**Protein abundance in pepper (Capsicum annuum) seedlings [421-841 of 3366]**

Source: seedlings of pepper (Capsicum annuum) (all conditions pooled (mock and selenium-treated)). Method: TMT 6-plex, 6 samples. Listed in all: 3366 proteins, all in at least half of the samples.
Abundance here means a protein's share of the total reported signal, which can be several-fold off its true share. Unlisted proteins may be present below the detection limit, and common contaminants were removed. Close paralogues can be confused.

symbol,protein,share (%)
T459_09937,"Putative D-cysteine desulfhydrase 1, mitochondrial",0.06
pap1,Fibrillin 1 protein,0.06
T459_02123,"Glucan endo-1,3-beta-glucosidase, basic isoform 2",0.06
T459_02462,Peroxiredoxin-2C,0.06
T459_12801,"Argininosuccinate lyase, chloroplastic",0.06
T459_06355,Glucose-6-phosphate 1-epimerase,0.06
T459_01301,Putative carboxylesterase 8,0.06
T459_12753,14-3-3 protein 10,0.06
T459_20831,Imidazole glycerol phosphate synthase hisHF,0.06
T459_33568,"Probable alanine--tRNA ligase, chloroplastic",0.06
T459_13124,Serpin-ZX,0.059
T459_32763,Glutamate dehydrogenase,0.059
T459_17540,AB hydrolase-1 domain-containing protein,0.059
T459_09764,Exportin-1,0.059
T459_12508,Photosystem I chlorophyll a apoprotein A1,0.059
T459_18710,Acetyltransferase component of pyruvate dehydrogenase complex,0.059
OPB,Oligopeptidase B,0.059
T459_20142,NADPH-protochlorophyllide oxidoreductase,0.059
T459_16870,Aldehyde dehydrogenase,0.059
T459_21819,Cysteine synthase,0.059
T459_33018,"Ferredoxin--nitrite reductase, chloroplastic",0.059
T459_15216,Putative methionine--tRNA ligase,0.059
T459_00271,Putative aquaporin PIP-type pTOM75,0.059
T459_02142,YTH domain-containing family protein 2,0.059
T459_00592,"Heat shock 22 kDa protein, mitochondrial",0.059
T459_24745,"UDP-glucose 4,6-dehydratase",0.059
T459_34266,Ankyrin repeat domain-containing protein 2,0.058
T459_10543,"Photosynthetic NDH subunit of subcomplex B 1, chloroplastic",0.058
T459_33523,"Phosphatidylinositol 3,4,5-trisphosphate 3-phosphatase and protein-tyrosine-phosphatase PTEN2A-like",0.057
T459_00063,Luminal-binding protein 5,0.057
T459_18779,V-type proton ATPase subunit H,0.057
T459_21592,Aminopeptidase,0.057
T459_00658,Acyl-coenzyme A oxidase,0.057
T459_13636,"Zinc-metallopeptidase, peroxisomal",0.057
T459_02211,"Phosphoglucomutase, cytoplasmic",0.057
T459_15893,"Cytochrome 97B3, chloroplastic",0.057
T459_26437,Asparagine--tRNA ligase,0.057
T459_34866,"Aspartate--tRNA ligase, cytoplasmic",0.057
T459_27548,Protein NLRC3,0.057
T459_32883,GrpE protein homolog,0.057
T459_33196,Valine--tRNA ligase,0.057
T459_18724,Xylose isomerase,0.057
DHAR,Dehydroascorbate reductase,0.056
T459_23741,2-alkenal reductase (NADP(+)-dependent),0.056
CYN,Cyanate hydratase,0.056
T459_18764,Knottins-like domain-containing protein,0.056
T459_26836,50S ribosomal protein L15,0.056
T459_12553,GFO/IDH/MocA-like oxidoreductase domain-containing protein,0.056
T459_33948,Glutathione S-transferase Z1,0.056
T459_20487,Heme-binding protein 2-like,0.056
T459_01612,"C-1-tetrahydrofolate synthase, cytoplasmic",0.056
T459_22607,Adenosine kinase,0.056
T459_33254,"50S ribosomal protein L24, chloroplastic",0.056
T459_06473,Leucine-rich repeat-containing N-terminal plant-type domain-containing protein,0.056
T459_16119,Histone H4,0.055
T459_03539,Serine carboxypeptidase-like 17,0.055
T459_10897,"D-glycerate 3-kinase, chloroplastic",0.055
T459_32100,Peptidyl-prolyl cis-trans isomerase,0.055
T459_22062,Peptidase A1 domain-containing protein,0.055
T459_19713,40S ribosomal protein S3-1,0.055
T459_29088,"Isoleucine--tRNA ligase, cytoplasmic",0.055
T459_32893,Glutathione S-transferase,0.055
T459_08724,"Chlorophyll a-b binding protein, chloroplastic",0.055
T459_23293,Bis(5-adenosyl)-triphosphatase,0.055
T459_00541,"Thylakoid lumenal protein, chloroplastic",0.055
T459_27152,Mitochondrial-processing peptidase subunit beta,0.054
T459_22182,"GDP-mannose 3,5-epimerase 1",0.054
T459_15192,"Dihydrolipoyl dehydrogenase 1, chloroplastic",0.054
T459_20528,50S ribosomal protein L13,0.054
T459_05141,60S ribosomal protein L32,0.054
T459_13791,Uncharacterized protein,0.054
T459_10446,"ATP synthase subunit gamma, mitochondrial",0.054
T459_08791,Large ribosomal subunit protein eL14 domain-containing protein,0.054
T459_06784,"Catechol oxidase B, chloroplastic",0.054
T459_24712,Putative bifunctional methylthioribulose-1-phosphate dehydratase/enolase-phosphatase E1,0.054
T459_01618,"Putative plastid-lipid-associated protein 12, chloroplastic",0.054
T459_06432,ATP-dependent Clp protease proteolytic subunit,0.054
T459_04101,Xaa-Pro aminopeptidase,0.054
T459_24205,Glyoxysomal fatty acid beta-oxidation multifunctional protein MFP-a,0.053
T459_20448,Translation initiation factor IF-2,0.053
T459_19959,Aspartic proteinase A2,0.053
T459_34714,Annexin,0.053
T459_05045,"Ferredoxin--NADP reductase, chloroplastic",0.053
T459_13121,T-complex protein 1 subunit epsilon,0.053
T459_09238,"Phosphoglucomutase, chloroplastic",0.053
T459_25158,"Protein CURVATURE THYLAKOID 1B, chloroplastic",0.053
T459_19288,NADP-dependent oxidoreductase domain-containing protein,0.053
T459_24522,"Nucleoid-associated protein At4g30620, chloroplastic-like",0.053
T459_03770,40S ribosomal protein S6,0.053
T459_06992,"Starch synthase, chloroplastic/amyloplastic",0.052
T459_19967,"Aconitate hydratase 3, mitochondrial",0.052
T459_10756,Beta-glucosidase 43,0.052
T459_29833,(S)-ureidoglycine aminohydrolase cupin domain-containing protein,0.052
T459_21333,"DEAD-box ATP-dependent RNA helicase 3, chloroplastic",0.052
T459_18183,60S ribosomal protein L12,0.052
T459_09715,Caffeic acid 3-O-methyltransferase,0.052
T459_08155,"Fumarate hydratase, mitochondrial",0.052
T459_31409,Dihydrolipoyl dehydrogenase,0.051
T459_22918,Eukaryotic translation initiation factor 3 subunit A,0.051
T459_31261,Putative voltage-gated potassium channel subunit beta,0.051
T459_03170,10 kDa chaperonin,0.051
T459_06898,"NADH dehydrogenase [ubiquinone] flavoprotein 1, mitochondrial",0.051
T459_28476,Leukotriene A-4 hydrolase-like protein,0.051
T459_17875,Miraculin-like,0.051
T459_22813,"L-ascorbate peroxidase, cytosolic",0.051
T459_23301,"Glyoxylate/succinic semialdehyde reductase 2, chloroplastic",0.051
T459_00013,"50S ribosomal protein L11, chloroplastic",0.051
T459_31511,50S ribosomal protein L6,0.051
GST,Glutathione S-transferase,0.051
T459_29343,"Protein CURVATURE THYLAKOID 1A, chloroplastic",0.05
T459_11201,Neutral ceramidase,0.05
T459_17409,Acid phosphatase 1-like,0.05
T459_06719,Carboxypeptidase,0.05
T459_06555,Lysosomal Pro-X carboxypeptidase,0.05
T459_15237,26S proteasome non-ATPase regulatory subunit 13-like protein B,0.05
T459_22248,Zeta-carotene desaturase,0.05
T459_25474,"Protein TIC 62, chloroplastic",0.05
T459_21371,"UDP-sulfoquinovose synthase, chloroplastic",0.05
T459_17547,"Protein LOW PSII ACCUMULATION 3, chloroplastic",0.05
T459_20808,Pectinesterase,0.05
T459_32700,Proteasome subunit alpha type,0.05
T459_04899,"Thioredoxin O1, mitochondrial",0.05
T459_00981,DUF1995 domain-containing protein,0.05
T459_32140,Synaptotagmin-1,0.05
T459_20259,Ras-related protein YPT3,0.05
T459_00375,"Acetylornithine aminotransferase, mitochondrial",0.049
T459_31045,Serine hydroxymethyltransferase,0.049
T459_20516,Ribokinase,0.049
T459_19252,Pyruvate dehydrogenase E1 component subunit alpha,0.049
T459_13285,"Gamma carbonic anhydrase 1, mitochondrial",0.049
T459_31043,K Homology domain-containing protein,0.049
T459_24663,"30S ribosomal protein S10, chloroplastic",0.049
T459_10018,"Gamma-aminobutyrate transaminase 1, mitochondrial",0.049
T459_02710,T-complex protein 1 subunit theta,0.049
TCP,T-complex protein 1 subunit zeta-like chaperone,0.049
T459_33560,NmrA-like domain-containing protein,0.049
T459_10988,"Phytoene dehydrogenase, chloroplastic/chromoplastic",0.049
T459_21618,DUF642 domain-containing protein,0.049
T459_19464,"Putative acetyl-CoA acetyltransferase, cytosolic 2",0.048
T459_24385,Proteasome subunit alpha type,0.048
T459_26567,"L-galactono-1,4-lactone dehydrogenase, mitochondrial",0.048
T459_17968,Fructokinase-2,0.048
T459_00093,26S proteasome non-ATPase regulatory subunit 8-like protein A,0.048
PFP-BETA,Pyrophosphate--fructose 6-phosphate 1-phosphotransferase subunit beta,0.048
T459_17603,Serine/threonine-protein phosphatase 2A 65 kDa regulatory subunit A alpha isoform,0.048
T459_18767,Knottins-like domain-containing protein,0.048
T459_18099,peptidylprolyl isomerase,0.048
T459_07051,Mitochondrial-processing peptidase subunit beta,0.048
T459_18891,Bet v I/Major latex protein domain-containing protein,0.048
T459_21393,"Polyribonucleotide nucleotidyltransferase 1, chloroplastic",0.048
T459_25104,Ribosomal RNA small subunit methyltransferase G,0.048
T459_29967,ArsA/GET3 Anion-transporting ATPase-like domain-containing protein,0.048
T459_29370,14-3-3-like protein,0.048
T459_23777,Phytocyanin domain-containing protein,0.048
T459_20063,"Protein THYLAKOID FORMATION1, chloroplastic",0.048
T459_06029,Proteasome subunit alpha type,0.047
T459_02838,"Peroxiredoxin-2F, mitochondrial",0.047
T459_26343,Ubiquitin carboxyl-terminal hydrolase 12,0.047
T459_06186,Phosphoserine aminotransferase,0.047
T459_26564,Inosine-5-monophosphate dehydrogenase,0.047
T459_06047,Putative galactinol--sucrose galactosyltransferase 6,0.047
T459_06243,Fructose-bisphosphate aldolase,0.047
T459_20146,Riboflavin synthase,0.047
T459_19665,60S acidic ribosomal protein P3,0.047
T459_01778,Dihydroflavonol 4-reductase,0.047
T459_23303,"CBS domain-containing protein CBSX3, mitochondrial",0.047
PURA,"Adenylosuccinate synthetase, chloroplastic",0.047
T459_25881,"Acyl-coenzyme A oxidase 4, peroxisomal",0.047
T459_32472,Ras-related protein YPTC6,0.047
T459_13463,Uncharacterized protein,0.047
T459_29783,FAD/NAD(P)-binding domain-containing protein,0.047
T459_08297,"Protein LOW PSII ACCUMULATION 1, chloroplastic",0.047
T459_17587,Eukaryotic peptide chain release factor GTP-binding subunit ERF3B,0.047
T459_19196,Proteasome subunit beta type,0.047
T459_23048,Tropinone reductase 2,0.046
T459_30390,TOG domain-containing protein,0.046
T459_08909,"Glutathione reductase, chloroplastic",0.046
T459_03611,Proteasome endopeptidase complex,0.046
T459_21416,50S ribosomal protein L3,0.046
T459_06886,Alpha-dioxygenase 1,0.046
T459_32825,Putative aldo-keto reductase 2,0.046
T459_32725,Activator of Hsp90 ATPase AHSA1-like N-terminal domain-containing protein,0.046
T459_26094,"Oxygen-evolving enhancer protein 2, chloroplastic",0.046
T459_17962,"Uroporphyrinogen decarboxylase 2, chloroplastic",0.046
T459_15525,Chaperone protein dnaJ 3,0.046
T459_17956,"Ribosome-binding factor PSRP1, chloroplastic",0.046
T459_26014,Subtilisin-like protease SBT1.9,0.046
T459_31078,"PsbP domain-containing protein 3, chloroplastic",0.046
PFK,ATP-dependent 6-phosphofructokinase,0.046
T459_33739,Amidophosphoribosyltransferase,0.046
T459_13978,Protein IN2-1-like protein B,0.046
T459_08037,"Photosystem II D1 processing protein PSB27-H2, chloroplastic",0.046
T459_11854,"Putative L-ascorbate peroxidase 8, chloroplastic",0.046
T459_18451,26S protease regulatory subunit 4,0.046
T459_02858,"Pyruvate, phosphate dikinase, chloroplastic",0.046
T459_31940,"PsbP domain-containing protein 1, chloroplastic",0.045
T459_12646,Annexin,0.045
T459_06061,Protein DJ-1-like protein D,0.045
T459_10738,T-complex protein 1 subunit delta,0.045
T459_14082,"Peptidyl-prolyl cis-trans isomerase FKBP19, chloroplastic",0.045
T459_33014,"Presequence protease 2, chloroplastic/mitochondrial",0.045
T459_32507,Cullin-associated NEDD8-dissociated protein 1,0.045
T459_03538,Eukaryotic translation initiation factor 2A,0.045
T459_17148,T-complex protein 1 subunit eta,0.045
T459_35158,Haloacid dehalogenase-like hydrolase domain-containing protein,0.045
T459_06730,Eukaryotic translation initiation factor 3 subunit M,0.045
T459_12130,Dynamin-2B,0.045
T459_30500,PIFI-like Ig-like domain-containing protein,0.045
T459_29003,10 kDa chaperonin,0.045
T459_14496,NADH-cytochrome b5 reductase,0.045
T459_04904,GST C-terminal domain-containing protein,0.045
T459_29377,Kirola,0.044
T459_21365,Putative L-ascorbate peroxidase 6,0.044
T459_00351,Bifunctional UDP-glucose 4-epimerase and UDP-xylose 4-epimerase 1,0.044
T459_23552,"Bifunctional monothiol glutaredoxin-S16, chloroplastic",0.044
T459_35041,Glyceraldehyde-3-phosphate dehydrogenase,0.044
T459_27674,Carbonic anhydrase,0.044
T459_10309,"Serine protease SPPA, chloroplastic",0.044
T459_06916,"Signal recognition particle 43 kDa protein, chloroplastic",0.044
T459_28796,"Isovaleryl-CoA dehydrogenase, mitochondrial",0.044
T459_22642,Phenylalanine ammonia-lyase,0.044
T459_06512,"Putative fructokinase-6, chloroplastic",0.044
T459_09425,Indole-3-glycerol phosphate synthase,0.044
T459_25259,Isocitrate dehydrogenase,0.044
T459_28681,T-complex protein 1 subunit beta,0.044
T459_10635,"ACT domain-containing protein DS12, chloroplastic",0.044
T459_12874,Tubulin alpha chain,0.044
T459_02552,"Ferredoxin-thioredoxin reductase, variable chain, chloroplastic",0.044
T459_07976,Putative aldo-keto reductase 1,0.043
T459_20475,Putative glutathione S-transferase,0.043
T459_07134,"Cytochrome c1 1, heme protein, mitochondrial",0.043
T459_30844,"Protein TIC 56, chloroplastic",0.043
T459_32237,Vacuolar-sorting receptor 1,0.043
T459_12196,Protein TolB,0.043
T459_22670,Aquaporin PIP2-1,0.043
T459_32220,18.5 kDa class I heat shock protein,0.043
T459_14032,60S ribosomal protein L7a,0.043
T459_06338,Isocitrate dehydrogenase,0.043
T459_18732,Uncharacterized protein,0.043
T459_10053,Adenylate kinase 4,0.043
T459_32834,Carbonic anhydrase,0.043
T459_01577,Enoyl-[acyl-carrier-protein] reductase,0.043
T459_06864,"Protease Do-like 1, chloroplastic",0.043
T459_05672,Clathrin light chain,0.043
T459_22887,Heat shock cognate 70 kDa protein,0.043
T459_32331,"Phosphoglucan, water dikinase, chloroplastic",0.043
T459_24847,8-hydroxyquercetin 8-O-methyltransferase,0.043
T459_15642,Nodal modulator 1,0.043
T459_05720,"Oxygen-evolving enhancer protein 3-2, chloroplastic",0.043
T459_09904,"Dihydropyrimidine dehydrogenase (NADP(+)), chloroplastic",0.043
T459_03119,Uncharacterized protein,0.043
T459_34213,Beta-galactosidase,0.043
T459_23306,Uncharacterized protein,0.043
T459_10585,CobW C-terminal domain-containing protein,0.043
T459_33914,ATP-citrate synthase alpha chain protein 3,0.043
T459_30630,Glutathione S-transferase T3,0.043
T459_25127,DEAD-box ATP-dependent RNA helicase 6,0.042
T459_11061,"ATP-sulfurylase 3, chloroplastic",0.042
T459_02804,Peptidase A1 domain-containing protein,0.042
T459_05854,Pectinesterase,0.042
T459_07439,"Epimerase family protein SDR39U1-like protein, chloroplastic",0.042
T459_34033,"NADH dehydrogenase [ubiquinone] iron-sulfur protein 8, mitochondrial",0.042
T459_02595,Subtilisin-like protease SBT1.9,0.042
T459_19490,Auxin-binding protein ABP19a,0.042
T459_29325,Kinesin-like protein KCA2,0.042
T459_26798,3-isopropylmalate dehydrogenase,0.042
T459_23272,"Alpha-1,4 glucan phosphorylase",0.042
T459_21215,Aspartate-semialdehyde dehydrogenase,0.042
T459_13056,Cysteine proteinase RD21a,0.042
T459_32459,60S ribosomal protein L3,0.042
T459_02505,"ATP synthase subunit O, mitochondrial",0.042
T459_32013,Protein EXORDIUM-like 2,0.042
T459_04735,"Cystathionine gamma-synthase 1, chloroplastic",0.042
T459_03186,"Putative glucan 1,3-alpha-glucosidase",0.042
T459_13290,Ornithine carbamoyltransferase,0.042
T459_21359,Calcyclin-binding protein,0.042
T459_09069,DEAD-box ATP-dependent RNA helicase 37,0.042
T459_07749,"Succinate-semialdehyde dehydrogenase, mitochondrial",0.042
T459_21681,"Putative tocopherol cyclase, chloroplastic",0.041
T459_20468,glutathione transferase,0.041
T459_32698,"Magnesium-protoporphyrin IX monomethyl ester [oxidative] cyclase, chloroplastic",0.041
T459_21616,Cytochrome b-c1 complex subunit 7,0.041
T459_07399,"ATP synthase subunit alpha, chloroplastic",0.041
T459_26047,Subtilisin-like protease SBT1.9,0.041
T459_29165,Glutamine synthetase,0.041
T459_25593,Elongation factor P,0.041
T459_05413,"Histidinol dehydrogenase, chloroplastic",0.041
T459_29115,"Glutathione S-transferase DHAR3, chloroplastic",0.041
T459_09678,"Putative 6-phosphogluconolactonase 4, chloroplastic",0.041
T459_31408,"30S ribosomal protein S1, chloroplastic",0.041
T459_01959,26S protease regulatory subunit 8,0.041
T459_16507,Clathrin heavy chain,0.041
T459_00226,"2-C-methyl-D-erythritol 2,4-cyclodiphosphate synthase",0.041
T459_32070,Glutathione peroxidase,0.041
T459_03137,3-hydroxyisobutyryl-CoA hydrolase 1,0.041
T459_19651,Cysteine proteinase 2,0.041
T459_09080,"Photosynthetic NDH subunit of subcomplex B 2, chloroplastic",0.041
T459_09357,Tripeptidyl peptidase II second Ig-like domain-containing protein,0.041
T459_14001,Alpha-glucosidase,0.04
ARD,"1,2-dihydroxy-3-keto-5-methylthiopentene dioxygenase",0.04
T459_32162,Putative 26S proteasome non-ATPase regulatory subunit 3,0.04
T459_02964,"Divinyl chlorophyllide a 8-vinyl-reductase, chloroplastic",0.04
T459_17193,Vesicle-fusing ATPase,0.04
T459_19561,Tyrosine--tRNA ligase,0.04
T459_33209,Ran-binding protein 1-like protein b,0.04
T459_18370,Carboxypeptidase,0.04
T459_30211,"Violaxanthin de-epoxidase, chloroplastic",0.04
T459_03544,Malic enzyme,0.04
T459_09223,"Clp protease-related protein, chloroplastic",0.04
T459_27229,Uncharacterized protein,0.04
T459_22873,"Diaminopimelate epimerase, chloroplastic",0.04
T459_27024,Late blight resistance protein homolog R1A-10,0.04
T459_02410,ADP-ribosylation factor 1,0.04
T459_06845,Glutaredoxin,0.04
CDPK4,Calcium-dependent protein kinase 32,0.04
T459_17534,Methyl-CpG-binding domain-containing protein 11,0.04
T459_21857,Proline iminopeptidase,0.04
T459_14628,Dynamin-related protein 1E,0.04
T459_33707,Putative 60S ribosomal protein L18-1,0.04
T459_02113,Importin subunit alpha,0.04
T459_09368,SLH domain-containing protein,0.04
T459_33784,Putative esterase D14L,0.039
T459_02888,Isoleucine--tRNA ligase,0.039
T459_09894,V-type proton ATPase subunit C,0.039
T459_01049,Ubiquinol oxidase,0.039
T459_12102,"Alpha-1,4 glucan phosphorylase",0.039
T459_34195,"Thylakoidal processing peptidase 1, chloroplastic",0.039
T459_05940,1-aminocyclopropane-1-carboxylate oxidase 4,0.039
T459_29795,Eukaryotic peptide chain release factor subunit 1,0.039
T459_32581,Ycf54-like protein,0.039
T459_06556,Protein CROWDED NUCLEI 4,0.039
T459_15637,Nitrogen regulatory protein P-II,0.039
T459_33072,Thioredoxin-like protein Clot,0.039
T459_20593,Protein DJ-1-like protein B,0.039
T459_15658,DnaJ protein ERDJ3B,0.039
T459_20844,"Thioredoxin-like protein, chloroplastic",0.039
T459_24521,Signal recognition particle receptor subunit alpha,0.039
T459_34552,Actin,0.039
T459_27226,"Ribulose-1,5 bisphosphate carboxylase/oxygenase large subunit N-methyltransferase, chloroplastic",0.039
T459_06129,DIN1,0.039
T459_28530,Methyl-CpG-binding domain-containing protein 11,0.039
T459_01326,"Cell division protein FtsY-like protein, chloroplastic",0.039
T459_23080,Probable glutathione-S-transferase,0.039
T459_04034,Glycine cleavage system H protein,0.039
T459_17882,Protein argonaute 1B,0.039
T459_34416,N-acyl-aliphatic-L-amino acid amidohydrolase,0.039
T459_05044,60S acidic ribosomal protein P0,0.039
T459_34346,"Thylakoid lumenal 17.9 kDa protein, chloroplastic",0.039
T459_20598,Malate dehydrogenase,0.039
T459_08008,Proteasome subunit beta type-2,0.039
T459_00729,ATP-dependent Clp protease proteolytic subunit,0.039
T459_09789,TOM1-like protein 2,0.038
T459_08261,MI domain-containing protein,0.038
T459_03016,Citrate synthase,0.038
T459_19061,Putative sucrose-phosphate synthase,0.038
T459_34208,26S protease regulatory subunit 10B,0.038
T459_20770,Calcium-dependent protein kinase 9,0.038
T459_02464,"Calvin cycle protein CP12-2, chloroplastic",0.038
T459_01907,Importin N-terminal domain-containing protein,0.038
T459_14284,"Outer envelope pore protein 37, chloroplastic",0.038
T459_32043,Peroxidase,0.038
T459_20631,Proton pump-interactor 1,0.038
T459_19800,Uncharacterized protein,0.038
T459_04687,STS14 protein,0.038
T459_10914,"30S ribosomal protein S17, chloroplastic",0.038
T459_28486,Chaperone protein dnaJ 3,0.038
T459_11836,"Protein TIC 40, chloroplastic",0.038
T459_18335,Putative pyridoxal 5-phosphate synthase subunit PDX1.1,0.038
T459_35130,Villin-2,0.038
T459_25929,Putative glutathione S-transferase,0.038
T459_01260,Delta-aminolevulinic acid dehydratase,0.038
T459_02651,Omega-amidase NIT2,0.038
T459_01841,60S ribosomal protein L30,0.038
T459_34484,60S ribosomal protein L28-1,0.038
T459_10287,"1-deoxy-D-xylulose 5-phosphate reductoisomerase, chloroplastic",0.038
T459_21595,Ran-binding protein 1-like protein b,0.037
T459_13235,"Outer envelope pore protein 24A, chloroplastic",0.037
T459_02795,Peptidase A1 domain-containing protein,0.037
T459_17786,Nucleoside diphosphate kinase,0.037
T459_22417,Condensation domain-containing protein,0.037
T459_15634,Protein TolB,0.037
T459_04835,Rubisco LSMT substrate-binding domain-containing protein,0.037
T459_01000,ATP-dependent Clp protease proteolytic subunit,0.037
T459_05200,NAD(P)-binding domain-containing protein,0.037
T459_24665,40S ribosomal protein S8,0.037
T459_09705,Subtilisin-like protease SBT3.5,0.037
T459_27245,26S proteasome non-ATPase regulatory subunit 11,0.037
T459_09591,Nuclear migration protein nudC,0.037
T459_06654,Uncharacterized protein,0.037
T459_34967,"Stromal 70 kDa heat shock-related protein, chloroplastic",0.037
T459_10128,60S ribosomal protein L27a,0.037
T459_18844,ER membrane protein complex subunit 8/9-like protein,0.037
T459_20342,NECAP PHear domain-containing protein,0.037
T459_15820,60S ribosomal protein L23,0.037
T459_18287,"Thylakoid lumenal 15 kDa protein 1, chloroplastic",0.037
T459_28932,"Allene oxide synthase, chloroplastic",0.037
T459_27704,"phosphoglucomutase (alpha-D-glucose-1,6-bisphosphate-dependent)",0.036
T459_20329,14-3-3 protein 9,0.036
T459_25778,DEAD-box ATP-dependent RNA helicase 38,0.036
T459_12859,Phosphoenolpyruvate carboxykinase,0.036
T459_00257,Beta-adaptin-like protein,0.036
T459_10340,UDP-arabinopyranose mutase,0.036
T459_17328,Subtilisin-like protease SBT1.7,0.036
T459_24357,"Long chain acyl-CoA synthetase 9, chloroplastic",0.036
T459_32815,Protein HEAT INTOLERANT 4-like,0.036
T459_24300,arginine--tRNA ligase,0.036
T459_12591,SAP domain-containing protein,0.036
T459_30492,"ATP synthase delta chain, chloroplastic",0.036
PFP-ALPHA,Pyrophosphate--fructose 6-phosphate 1-phosphotransferase subunit alpha,0.036
T459_14660,Ultraviolet-B receptor UVR8,0.036
T459_21044,Sulfurtransferase,0.036
T459_25214,"Photosynthetic NDH subunit of lumenal location 1, chloroplastic",0.036
T459_18736,Uncharacterized protein,0.036
T459_12654,14-3-3-like protein GF14 epsilon,0.036
T459_32280,Haloacid dehalogenase-like hydrolase domain-containing protein At3g48420,0.036
T459_21338,KH domain-containing protein,0.036
T459_34034,Phenylalanine--tRNA ligase alpha subunit,0.036
T459_33649,Peptidylprolyl isomerase,0.036
T459_28328,2-dehydro-3-deoxyphosphooctonate aldolase,0.036
T459_09420,Protein SIEVE ELEMENT OCCLUSION B-like,0.036
T459_08898,"NADH dehydrogenase [ubiquinone] flavoprotein 2, mitochondrial",0.036